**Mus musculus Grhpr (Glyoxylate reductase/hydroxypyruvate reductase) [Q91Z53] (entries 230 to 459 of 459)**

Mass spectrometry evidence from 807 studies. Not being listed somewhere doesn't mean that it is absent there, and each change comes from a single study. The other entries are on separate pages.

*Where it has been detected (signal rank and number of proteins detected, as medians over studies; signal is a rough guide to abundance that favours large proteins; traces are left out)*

• preMegE bone marrow progenitors [#1600 of 4200 (1 study)]
• back skin [#1500 of 3600 (1 study)]
• sciatic nerve [#1800 of 5500 (6 studies, 780 to 2400)]
• B16-F10 cells [#2100 of 7400 (1 study)]
• astrocytes [#2000 of 6800 (2 studies, 1200 to 2900)]
• mIMCD-3 cells [#1700 of 5100 (2 studies, 1200 to 2300)]
• forearm bone [#2000 of 6400 (1 study)]
• preosteoclasts [#1900 of 5600 (1 study)]
• tenocytes [#2000 of 6200 (1 study)]
• N9 microglia [#2000 of 6300 (1 study)]
• natural killer cells [#1700 of 4600 (2 studies, 1100 to 2300)]
• embryonic fibroblasts [#1800 of 5000 (25 studies, middle half 1500 to 2400)]
• lymph node T cells [#2100 of 7000 (1 study)]
• preCFU-E bone marrow progenitors [#1700 of 4400 (1 study)]
• femur [#2000 of 6200 (1 study)]
• cochlea [#990 of 1500 (1 study)]
• pelvis [#2000 of 6100 (1 study)]
• bone marrow neutrophils [#1700 of 4200 (1 study)]
• distal colon [#2000 of 6000 (1 study)]
• forepaw [#1500 of 3500 (1 study)]
• reticulocytes [#1200 of 2000 (1 study)]
• colon epithelial cells [#2000 of 5800 (4 studies, 1900 to 2900)]
• pre-B cells [#1500 of 3000 (2 studies, 1400 to 1500)]
• hippocampal CA pyramidal cell layer [#1600 of 3800 (1 study)]
• pancreatic cancer organoids [#1900 of 5100 (1 study)]
• splenic CD4+ T cells [#1100 of 1700 (1 study)]
• cortico-hippocampal neurons [#1700 of 3800 (1 study)]
• forebrain excitatory neurons [#1800 of 4700 (1 study)]
• AML12 cells [#1700 of 4100 (3 studies, 1400 to 1900)]
• muscle stem cells [#2100 of 5900 (2 studies, 1300 to 3000)]
• TtT/GF cells [#1200 of 2000 (1 study)]
• lung neutrophils [#1800 of 4000 (2 studies, 1500 to 2000)]
• calvarial osteoblasts [#2000 of 4800 (1 study)]
• spinal cord stem cell cultures [#2000 of 4900 (1 study)]
• Hoxb8 progenitor cells [#2000 of 4800 (1 study)]
• Neuro-2a cells [#2400 of 6900 (3 studies, 2000 to 3400)]
• glomerular endothelial cells [#1900 of 4000 (1 study)]
• hippocampal graft (Homo sapiens with Mus musculus) [#2600 of 7600 (1 study)]
• NSC-34 cells [#2300 of 6300 (1 study)]
• CLU177 cells [#1900 of 4100 (1 study)]
• primary myoblasts [#2300 of 6000 (1 study)]
• mixed forebrain culture [#1700 of 3300 (1 study)]
• hippocampal neurons [#2600 of 7300 (2 studies, 1200 to 3900)]
• naive CD8+ T cells [#2100 of 4700 (2 studies, 2000 to 2200)]
• calvaria [#2100 of 4600 (1 study)]
• round spermatids [#2400 of 6100 (2 studies, 2300 to 2500)]
• gastric epithelial cells [#2000 of 4400 (1 study)]
• ileum [#2400 of 6100 (1 study)]
• B16 cells [#2300 of 5600 (1 study)]
• fibroblasts [#2500 of 6400 (2 studies, 2100 to 2900)]
• bone marrow-derived dendritic cells [#1800 of 3200 (1 study)]
• bone marrow inflammatory monocytes [#2600 of 6700 (1 study)]
• MutuDC cells [#2600 of 6400 (1 study)]
• bEnd.3 cells [#2400 of 5300 (2 studies, 1400 to 3300)]
• liver endothelial cells [#2100 of 4100 (1 study)]
• Hoxb8-derived neutrophils [#2000 of 3900 (1 study)]
• neural stem cells [#2100 of 4000 (3 studies, 1100 to 2100)]
• cortical neurons [#2600 of 6200 (4 studies, 1700 to 3900)]
• tail tendon [#1600 of 2300 (1 study)]
• bone marrow-derived macrophages [#2700 of 6100 (9 studies, middle half 2100 to 3200)]
• MPC3 cells [#1700 of 2500 (1 study)]
• NIH-3T3 cells [#2500 of 5300 (6 studies, 1700 to 3000)]
• embryo head [#3000 of 7400 (1 study)]
• dorsal root ganglion [#3100 of 7900 (3 studies, 2700 to 3300)]
• GT1-7 cells [#2100 of 3700 (1 study)]
• LLC cells [#2600 of 5500 (1 study)]
• kidney medullary cells [#2300 of 4200 (1 study)]
• colon epithelium (Mus musculus with Citrobacter rodentium) [#2900 of 6300 (1 study)]
• macrophages [#2700 of 5500 (2 studies, 2600 to 2800)]
• mast cells [#3000 of 6600 (1 study)]
• primary neurons [#3600 of 9200 (1 study)]
• liver-recruited macrophages [#2600 of 4600 (1 study)]
• bone marrow monocytes [#2500 of 4100 (1 study)]
• Pfa1 cells [#2500 of 4100 (1 study)]
• blood myeloid cells [#3200 of 6000 (1 study)]
• MH22a cells [#3400 of 6300 (1 study)]
• lineage-negative bone marrow cells [#2800 of 4000 (1 study)]
• J774A.1 cells [#3500 of 5900 (1 study)]
• ML-1 cells [#3900 of 7000 (1 study)]
• E0771 cells [#3800 of 6000 (1 study)]
• mammary xenograft tumor (Homo sapiens with Mus musculus) [#5100 of 8100 (1 study)]

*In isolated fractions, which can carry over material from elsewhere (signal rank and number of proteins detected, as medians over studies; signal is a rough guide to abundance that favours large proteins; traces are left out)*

• liver, post-nuclear supernatant [#98 of 3800 (1 study)]
• liver, nuclear extract [#170 of 6500 (1 study)]
• kidney, nuclear extract [#210 of 7200 (1 study)]
• liver, cytoplasm [#230 of 6600 (1 study)]
• hippocampus, cytosol [#430 of 7800 (1 study)]
• liver, extracellular vesicles [#180 of 1400 (1 study)]
• liver, membranes [#300 of 3500 (1 study)]
• cerebral cortex, cytosol [#530 of 8200 (1 study)]
• kidney, mitochondria [#230 of 1100 (2 studies, 160 to 310)]
• hepatocytes, culture medium [#260 of 1400 (1 study)]
• brain, membranes [#340 of 2300 (2 studies, 310 to 360)]
• kidney tubular epithelial cells, mitochondria [#300 of 1400 (1 study)]
• heart left ventricle, soluble fraction [#630 of 5500 (1 study)]
• heart, mitochondria [#340 of 1500 (4 studies, 250 to 430)]
• gastrocnemius muscle, soluble fraction [#580 of 4300 (1 study)]
• liver, mitochondria [#440 of 2300 (4 studies, 170 to 500)]
• cerebral cortex, synaptosomes [#840 of 8100 (1 study)]
• brown adipose tissue, mitochondria [#610 of 4300 (1 study)]
• skeletal muscle, soluble fraction [#530 of 3100 (1 study)]
• stem cells, chromatin [#630 of 4300 (1 study)]
• kidney, extracted fraction [#460 of 2300 (1 study)]
• retina outer nuclear layer, outer nuclear layer [#550 of 3200 (1 study)]
• retina photoreceptor segments, photoreceptor segments [#550 of 3000 (1 study)]
• skeletal muscle, cytosol [#410 of 1500 (1 study)]
• primary hepatocytes, culture medium [#570 of 2900 (1 study)]
• hippocampus, synaptosomes [#880 of 6600 (2 studies, 770 to 990)]
• C2C12 cells, cytoplasm [#940 of 6900 (1 study)]
• bone marrow, cytoplasm [#1000 of 7300 (1 study)]
• lung, nuclear extract [#1100 of 7400 (1 study)]
• heart, membranes [#870 of 4900 (1 study)]
• small intestinal epithelial cells, cytosol [#910 of 4900 (1 study)]
• brain, synaptoneurosomes [#850 of 4300 (1 study)]
• hepatic stellate cells, cytosol [#740 of 3100 (1 study)]
• T-cell blasts, T-cell immunological synaptosomes [#830 of 3300 (1 study)]
• hippocampus, P2 membrane fraction [#790 of 2900 (1 study)]
• brain microvessels, microvascular fragments [#1500 of 9100 (1 study)]
• brown adipocytes, mitochondria [#880 of 3200 (1 study)]
• bone marrow neutrophils, neutrophil extracellular traps [#1100 of 4600 (1 study)]
• primary myoblasts, cytoplasm [#1000 of 3800 (1 study)]
• retina, membranes [#1100 of 4200 (1 study)]
• bone marrow neutrophils, neutrophil extracellular traps (Mus musculus with SFTS virus) [#1200 of 4200 (1 study)]
• gonadal white adipocytes, culture medium [#1600 of 6900 (1 study)]
• striatum, synaptosomes [#1900 of 7800 (1 study)]
• embryonic stem cells, chromatin [#2000 of 7900 (1 study)]
• bone marrow, membranes [#2200 of 8500 (1 study)]
• cerebral cortex, synaptoneurosomes [#2500 of 8600 (1 study)]

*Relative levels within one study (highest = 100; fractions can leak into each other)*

• kidney mitochondria 100, liver mitochondria 61, heart mitochondria 24, brown adipose tissue mitochondria 11
• skeletal muscle 100, lung 73, heart 69, liver 49, down to cerebellum 30
• liver 100, kidney 65, brain 28
• kidney 100, spleen 17, lung 12, thymus 8
• liver 100, kidney 77, brain 24
• kidney 100, liver 84, heart 51, skeletal muscle 49, down to bone marrow 10
• dorsal spinal cord 100, sciatic nerve 47, paw skin 41, dorsal root ganglion 19
• fractions of neural stem cells: cytosol 100, whole 44, nucleus 9
• septum 100, striatum 85, tectum 80, frontal cortex 59, down to olfactory bulb 30
• fractions of 4T1 cells: motile vesicles 100, 2800 g pellet 37, blebbisomes 31, large extracellular vesicles 28, down to small extracellular vesicles 24

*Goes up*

• trametinib plus nintedanib (3 days) vs untreated [secreted proteins in concentrated culture supernatant of mouse 9091 pancreatic cancer cells]: 2.6x (n=3)
• trametinib plus nintedanib (7 days) vs untreated [secreted proteins in concentrated culture supernatant of mouse 9091 pancreatic cancer cells]: 2.3x (n=3)
• MYCi361 vs untreated, both activated [primary B cells from mouse lymph nodes]: 1.6x (n=3)
• TLR9 ligand added vs none, in wild-type B cells stimulated with anti-IgM and anti-CD40 [splenic CD23+ B cells from mice, purified and stimulated in vitro]: 1.8x (n=4)
• TLR9 ligand added vs none, in Rock1 knockout B cells stimulated with anti-IgM and anti-CD40 [splenic CD23+ B cells from mice, purified and stimulated in vitro]: 1.8x (n=4)
• 4 weeks vs 1 week of age [brain of C57BL/6J mice]: 2.8x (n=9)
• Ssbp1 knockout vs control [ultrapure mitochondria isolated from hearts of 17-week-old mice]: 1.5x (n=5)
• differentiated enterocyte-like state (Wnt inhibition with IWP-2) vs crypt-like state (Wnt stimulation with CHIR99021) [mini-gut organoids grown from mouse Lgr5+ intestinal stem cells in Matrigel]: 2.2x (n=3)
• differentiated (Wnt inhibition, IWP-2) vs crypt-like (Wnt stimulation, CHIR99021) [mini-gut organoids grown in Matrigel from mouse Lgr5+ intestinal stem cells]: 2.3x (n=3)
• 4 weeks vs 1 week of age [kidney of C57BL/6J mice]: 1.9x (n=10)
• postnatal day 1 vs embryonic day 15.5, wild type [whole lenses of postnatal day 1 C57BL/6J mice vs whole lenses of embryonic day 15.5 C57BL/6J mice]: 1.5x (n=3)
• NPLC0393 vs no NPLC0393, both with CCl4 [liver of male C57BL/6 mice]: 1.3x (n=3)
• lanifibranor (30 mg/kg, 21 days) vs vehicle [liver of female Lal-/- (lysosomal acid lipase-deficient) mice]: 1.8x (n=4)
• Neisseria OMVs (50 µg/mL, 24 h) vs PBS [mouse macrophages in culture]: 1.6x (n=3)
• IgE and IL-4 vs untreated [cultured primary mouse mast cells]: 1.5x (n=4)
• lean-mouse adipocyte EVs (SEC) vs vehicle [SILAC heavy-labelled mouse MIN6 insulinoma cells]: 1.7x (n=4)
• lean-mouse adipocyte EVs (ultracentrifugation) vs vehicle [SILAC heavy-labelled mouse MIN6 insulinoma cells]: 1.7x (n=4)
• obese-mouse adipocyte EVs (ultracentrifugation) vs vehicle [SILAC heavy-labelled mouse MIN6 insulinoma cells]: 1.5x (n=4)
• old vs young [back skin of mice]: 1.5x (n=4)
• Mov10l1 conditional knockout vs littermate control [testes of adult mice]: 1.9x (n=5)

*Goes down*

• high-fat diet vs regular chow diet, 6 months [aorta of Ldlr-deficient mice]: 1.5x (n=4)
• LPS + IL-4 stimulation vs naive [primary B cells from mouse lymph nodes, activated in culture]: 2.1x (n=3)
• activated vs naive [primary B cells from mouse lymph nodes]: 2.7x (n=3)
• LPS and IL-4 (24 h) vs naive [CD19+ B cells sorted from lymph nodes of adult C57BL/6 mice]: 1.7x (n=3)
• anti-CD40 + IL-4 (40 h) vs naive [B cells purified from lymph nodes of adult C57BL/6 mice]: 1.5x (n=3)
• anti-IgM (40 h) vs naive [B cells purified from lymph nodes of adult C57BL/6 mice]: 2x (n=3)
• anti-IgM + anti-CD40 + IL-4 (40 h) vs naive [B cells purified from lymph nodes of adult C57BL/6 mice]: 1.6x (n=3)
• anti-IgM + IL-4 (40 h) vs naive [B cells purified from lymph nodes of adult C57BL/6 mice]: 1.8x (n=3)
• blastocyst vs full-grown oocyte [blastocysts from C57BL/6J female x PWK/PhJ male mice, cultured in vitro from 8-cell embryos vs full-grown oocytes of C57BL/6J female mice]: 2.4x (n=2)
• Compound 27 Elovl1 inhibitor (7 days) vs vehicle [membrane fraction of bone marrow cells from INR leukemic mice co-cultured with bone marrow endothelial cells]: 1.7x (n=3)
• leukemia with heterozygous mutant IL7R vs control pro/pre-B cells [sorted CD45-intermediate B220-intermediate IgM-negative pro- and pre-B cell precursors from bone marrow of mice]: 1.7x (n=3)
• high-fat diet vs normal chow diet [interscapular brown adipose tissue of mice]: 1.4x (n=4)
• sorafenib vs DMSO [C2C12 mouse myotubes]: 2.2x (n=3)
• Acly shRNA knockdown vs control [mouse C3H10T1/2 cells]: 1.9x (n=3)
• CD3/CD28 activation for 24 h vs non-stimulated, empty vector [primary CD4+ T cells from mice transduced with an empty vector]: 1.7x (n=4)
• CD3/CD28 activation for 48 h vs non-stimulated, empty vector [primary CD4+ T cells from mice transduced with an empty vector]: 2.3x (n=4)
• NAE1 knockout vs wild type [activated CD8+ T cells from mice]: 2.2x (n=4)
• CD3/CD28 stimulation for 48 h vs not stimulated, Foxk1 knockout [CD8+ T cells from wild-type mice]: 2.1x (n=4)
• wild-type C. rodentium-attached cells (6 dpi) vs uninfected [EpCAM+ colonic epithelial cells sorted from distal colon of C57BL/6 mice]: 1.5x (n=3)
• CRM12 C. rodentium-attached cells (6 dpi) vs uninfected [EpCAM+ colonic epithelial cells sorted from distal colon of C57BL/6 mice]: 1.5x (n=3)
• CYLD-deficient vs wild-type, day 4 of reprogramming [mouse embryonic fibroblasts and early iPSC colonies during reprogramming with Yamanaka factors]: 1.6x (n=3)
• 24 h of epiblast-like cell induction vs untreated [mouse embryonic stem cells (E14TG2a) differentiated towards epiblast-like cells]: 1.6x (n=4)
• 48 h of epiblast-like cell induction vs untreated [mouse embryonic stem cells (E14TG2a) differentiated towards epiblast-like cells]: 1.8x (n=4)
• epiblast-like stem cells (72 h) vs 2iL ground state [mouse E14Tg2a embryonic stem cells]: 1.8x (n=3)
• 2iL to serum/LIF for 3 days vs 2iL [mouse E14Tg2a embryonic stem cells]: 1.5x (n=3)
• epiblast-like cells (48 h differentiation) vs naive embryonic stem cells, both wild type [epiblast-like cells differentiated for 48 h from mouse J1 embryonic stem cells vs naive mouse J1 embryonic stem cells cultured in 2i/LIF]: 1.5x (n=3)
• 8 weeks high-fat diet vs 8 weeks regular chow [epididymal visceral white adipose tissue of mice]: 4.7x (n=5)
• 4 weeks high-fat diet then 4 weeks chow vs 8 weeks regular chow [epididymal visceral white adipose tissue of mice]: 4.7x (n=5)
• COX10 knockout vs wild type [gastrocnemius muscle of adult male mice]: 2.3x (n=3)
• high-fat diet-induced obesity vs chow-fed control [inguinal white adipose tissue of adult male C57BL/6J mice]: 2x (n=5)
• Stard7 intestinal epithelial knockout vs Stard7 floxed control, in Apc wild-type mice [intestinal crypts from adult Apc wild-type mice]: 1.8x (n=5)
• wild-type Citrobacter rodentium infection vs uninfected [intestinal epithelial cells isolated from the colon of mice]: 1.4x (n=2)
• unilateral ureteral obstruction vs sham operation [kidney of adult mice]: 6.1x (n=5)
• CCl4 vs olive oil control [liver of male C57BL/6 mice]: 1.4x (n=3)
• MYC-driven hepatocellular carcinoma (MYC on) vs normal liver (MYC off) [liver of LAP-tTA/tetO-MYC mice]: 6.9x (n=9)
• 4 weeks vs 1 week of age [liver of C57BL/6J mice]: 1.5x (n=10)
• hepatocyte Tsc1 knockout with RagA GTP vs wild type [livers of adult female mice after 24 h fasting]: 1.5x (n=4)
• liver-specific Lonp1 knockout vs wild type [liver of mice]: 2x (n=3)
• long-acting glucagon analogue vs vehicle, chow diet [liver of mice]: 2.1x (n=4)
• osmotic stress (sucrose 450 mosm/L, 24 h) vs control medium, both mock transfected [mouse embryonic fibroblast (MEF) cells]: 1.9x (n=5)
• osmotic stress (sucrose 450 mosm/L, 24 h) vs control medium, both Bpgm knockdown [mouse embryonic fibroblast (MEF) cells]: 1.7x (n=5)
• 24 h activation with anti-CD3/CD28 vs resting, young mice [naive CD4+ T cells purified from spleens of mice]: 2x (n=3)
• Ube2h conditional knockout (Vav1-Cre) vs wild type [sorted blood reticulocytes of mice]: 1.5x (n=3)
• Pkp2 conditional knockout vs control [right ventricle of mice]: 1.3x (n=5)
• activated (CD11a-positive) vs control (CD11a-negative) CD4+ T cells, in P2rx7 knockout mice [flow-sorted splenic CD4+ T cells from Plasmodium chabaudi-infected mice at day 6 of infection]: 2x (n=3)
• smooth muscle-specific LRP1 knockout vs wild type [superior mesenteric artery of 14-week-old mice]: 2.2x (n=4)
• high-fat diet vs control diet [visceral white adipose tissue of adult male C57BL/6 mice]: 1.7x (n=6)

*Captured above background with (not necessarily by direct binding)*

• GR ChIP vs IgG ChIP, high-fat diet [anti-GR chromatin pull-downs from liver of mice on a high-fat diet vs anti-IgG chromatin pull-downs from liver of mice on a high-fat diet]: quantified only in HF GR (n=3)

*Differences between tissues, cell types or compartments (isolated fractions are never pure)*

• MoVes vs small EVs [extracellular vesicles from mouse 4T1 breast cancer cells]: 4.8x higher (n=3)
• MoVes vs large EVs [extracellular vesicles from mouse 4T1 breast cancer cells]: 3.1x higher (n=3)
• isolated brain endothelial cells vs full brain tissue [Mus musculus]: 1.7x lower (n=4)
• dentate gyrus granule cells vs CA pyramidal cells [Mus musculus]: 1.6x higher (n=2)
• dorsal spinal cord vs dorsal root ganglia [Mus musculus]: 5.4x higher (n=6)
• BFP-positive vs reporter-negative cells [FACS-sorted cells from mouse embryonic stem cell-derived gastruloids]: 1.6x higher (n=3)
• heart vs brown adipose tissue [Mus musculus mitochondria]: 2.2x higher (n=5)
• heart vs skeletal muscle mitochondria, fed [Mus musculus mitochondria]: 2.5x higher (n=5)
• kidney vs brain [Mus musculus]: 2.3x higher (n=2)
• kidney vs brain [Mus musculus]: 3.2x higher (n=2)
• kidney vs liver, ZT10 [Mus musculus nuclear extract]: 1.6x lower (n=3)
• abscess vs cortex, 4 days post infection [Mus musculus]: 3.2x lower (n=3)
• liver vs heart [Mus musculus mitochondria]: 2.5x higher (n=5)
• liver vs brain [Mus musculus]: 3.5x higher (n=2)
• liver vs brain [Mus musculus]: 4.1x higher (n=2)
• lung vs kidney [Mus musculus]: 9.3x lower (n=3)
• lung vs liver [Mus musculus membranes]: quantified only in Liver untreated (n=3)
• lung vs liver, ZT7 [Mus musculus nuclear extract]: 4.3x lower (n=3)
• lung vs liver, ZT10 [Mus musculus nuclear extract]: 19x lower (n=3)
• nucleus vs whole cell input [mouse neural stem cells]: 5x lower (n=4)
• nucleus vs cytosol [mouse neural stem cells]: 12x lower (n=4)
• pDC vs cDC1 [Mus musculus]: 1.8x higher (n=4)
• pDC vs cDC2 [Mus musculus]: 1.7x higher (n=4)
• exosomes vs parental cell lysate [Mus musculus T-cell blasts]: 3.4x lower (n=3)
• thymus vs spleen [Mus musculus]: 2.5x lower (n=3)